Mus musculus Rad9a, Cell cycle checkpoint control protein RAD9A

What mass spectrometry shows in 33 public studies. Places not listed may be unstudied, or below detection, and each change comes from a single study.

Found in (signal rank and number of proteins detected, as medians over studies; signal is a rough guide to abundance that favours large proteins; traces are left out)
- embryonic stem cells: no. 2700 of 4800 (3 studies, 2300 to 3900)
- T cells: no. 3500 of 7400 (1 study)
- mini-oocytes: no. 3300 of 6000 (1 study)
- spleen: no. 4200 of 8200 (4 studies, 3400 to 6100)
- marginal zone B cells: no. 3400 of 4900 (1 study)
- splenic marginal zone B cells: no. 3400 of 4900 (1 study)
- CD8+ T cells: no. 4100 of 7100 (4 studies, 3400 to 5400)
- muscle stem cells: no. 4200 of 6900 (1 study)
- MIN6 cells: no. 4800 of 8300 (1 study)
- B cells: no. 4100 of 6000 (1 study)
- Hepa 1-6 cells: no. 4700 of 7800 (1 study)
- NIH-3T3 cells: no. 4500 of 6800 (2 studies, 4300 to 4700)
- pluripotent stem cells: no. 4700 of 7000 (1 study)
- spinal cord macrophages: no. 5200 of 8400 (1 study)
- BV-2 cells: no. 5300 of 8100 (1 study)
- microglia: no. 5100 of 7400 (3 studies, 3000 to 5300)
- hepatoma cells: no. 5600 of 8600 (1 study)

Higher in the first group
- 2i + LIF medium vs serum + LIF medium — 46C mouse embryonic stem cells — 1.5x (n=2)
- 120 h vs 0 h — mouse embryonic stem cell-derived gastruloids — quantified only in 120 h (n=3)
- CCl4 vs olive oil control — liver of male C57BL/6 mice — 1.4x (n=3)
- low arginine vs normal arginine medium, both with DMSO — mouse MBEC4 brain microvascular endothelial cells — 1.8x (n=3)
- 4F mini-oocytes (day 21) vs in vivo fully grown oocytes — oocyte-like cells (mini-oocytes) induced in culture from mouse embryonic stem cells vs fully grown oocytes collected from ovaries of mice — 2.4x (n=3)

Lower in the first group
- activated vs naive — primary B cells from mouse lymph nodes — 5x (n=3)
- LPS and IL-4 (24 h) vs naive — CD19+ B cells sorted from lymph nodes of adult C57BL/6 mice — 5.1x (n=3)
- anti-CD40 + IL-4 (40 h) vs naive — B cells purified from lymph nodes of adult C57BL/6 mice — 4.3x (n=3)
- anti-IgM + anti-CD40 (40 h) vs naive — B cells purified from lymph nodes of adult C57BL/6 mice — 3.4x (n=3)
- anti-IgM + anti-CD40 + IL-4 (40 h) vs naive — B cells purified from lymph nodes of adult C57BL/6 mice — 4.4x (n=3)
- anti-IgM + IL-4 (40 h) vs naive — B cells purified from lymph nodes of adult C57BL/6 mice — 5x (n=3)
- CYLD-deficient vs wild-type, day 3 of reprogramming — mouse embryonic fibroblasts and early iPSC colonies during reprogramming with Yamanaka factors — quantified only in WT day 3 (n=3)
- Slc33a1 knockout with empty vector vs Slc33a1 cDNA add-back — Slc33a1 knockout KPK mouse lung cancer cells — 1.4x (n=3)

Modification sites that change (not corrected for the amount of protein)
- S373 phosphorylation (Q9Z0F6): EPO vs untreated, wild-type JAK2 — mouse Ba/F3 pro-B cells expressing JAK2 — 2.1x lower (n=4)
- S373 phosphorylation (Q9Z0F6): ruxolitinib and EPO vs EPO alone, wild-type JAK2 — mouse Ba/F3 pro-B cells expressing JAK2 — 1.9x higher (n=4)
- S385 phosphorylation (Q9Z0F6): BVD-523 vs no inhibitor, wild-type Erk1, day 3 — mouse NIH3T3 cell clones stably expressing human Erk1 — 3.4x higher (n=3)